## Danio rerio atp2b3a Calcium-transporting ATPase

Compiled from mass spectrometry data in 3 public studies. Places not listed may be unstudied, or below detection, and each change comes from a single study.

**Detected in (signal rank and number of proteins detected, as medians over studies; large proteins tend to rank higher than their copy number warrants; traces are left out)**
• telencephalon | #420 of 700 (1 study)
• embryo | #650 of 1500 (1 study)
• eye | #1000 of 2700 (1 study)